== Proteins co-purifying with GFP-UVSSA from chromatin of UV-irradiated human U2OS cells, compared with blocked beads ==

UVSSA is a transcription-coupled repair protein that joins RNA polymerase II stalled at UV-induced DNA lesions, together with CSB and the CSA-containing CRL4 ubiquitin ligase. GFP-tagged UVSSA was expressed at near-endogenous level in U2OS osteosarcoma cells lacking endogenous UVSSA. The cells were irradiated with 20 J/m2 UV-C and harvested one hour later. Proteins from solubilized chromatin were captured on GFP-Trap beads and compared with captures on blocked control beads.

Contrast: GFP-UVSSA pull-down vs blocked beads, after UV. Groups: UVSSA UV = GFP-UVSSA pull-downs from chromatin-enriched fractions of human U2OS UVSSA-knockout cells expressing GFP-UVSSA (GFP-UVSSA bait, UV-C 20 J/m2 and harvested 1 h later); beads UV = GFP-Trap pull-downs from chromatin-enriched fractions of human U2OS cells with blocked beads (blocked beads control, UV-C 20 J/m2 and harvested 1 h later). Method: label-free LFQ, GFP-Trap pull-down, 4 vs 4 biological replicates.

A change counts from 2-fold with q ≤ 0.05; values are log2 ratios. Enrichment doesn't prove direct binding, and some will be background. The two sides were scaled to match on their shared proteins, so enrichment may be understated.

Of 878 proteins compared, 21 were enriched.

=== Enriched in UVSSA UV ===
UVSSA (UV-stimulated scaffold protein A): +13.1, q=2e-12; SNRPA1 (U2 small nuclear ribonucleoprotein A'): +9.1, q=6e-11; POLR2A (DNA-directed RNA polymerase II subunit RPB1): +3.2, q=0.001; POLR2B (DNA-directed RNA polymerase II subunit RPB2): +2.7, q=0.0002; SRSF5 (Serine/arginine-rich splicing factor 5): +2.2, q=0.03; POLR2E (DNA-directed RNA polymerases I, II, and III subunit RPABC1): +2.0, q=0.005; CUL4B (Cullin-4B): +1.7, q=0.0004; TSG101 (Tumor susceptibility gene 101 protein): +1.5, q=7e-05; DDB1 (DNA damage-binding protein 1): +1.5, q=6e-05.
GLYR1 (Cytokine-like nuclear factor N-PAC): +1.4, q=1e-06; CBX5 (Chromobox protein homolog 5): +1.4, q=0.0001; PTBP3 (Polypyrimidine tract-binding protein 3): +1.2, q=4e-06; SRP9 (Signal recognition particle 9 kDa protein): +1.2, q=0.0004; RPL11 (Large ribosomal subunit protein uL5): +1.2, q=0.0008; YLPM1 (YLP motif-containing protein 1): +1.1, q=0.0003; VPS37B (Vacuolar protein sorting-associated protein 37B): +1.1, q=0.0007; KDM2A (Lysine-specific demethylase 2A): +1.1, q=6e-06; KLHDC8B (Kelch domain-containing protein 8B): +1.1, q=0.0004.
ERCC3 (General transcription and DNA repair factor IIH helicase/translocase subunit XPB): +1.0, q=0.0002; FLOT2 (Flotillin-2): +1.0, q=0.03.

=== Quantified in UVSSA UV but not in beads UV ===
VPS28 (Vacuolar protein sorting-associated protein 28 homolog): 4/4 replicates.

Besides the bait, the enriched proteins include the two largest RNA polymerase II subunits and the shared subunit RPABC1, DDB1 and CUL4B of the CSA-containing ubiquitin ligase, and the TFIIH helicase XPB (ERCC3). ESCRT components (TSG101, VPS28, VPS37B) also appear; these may be background binders rather than repair partners.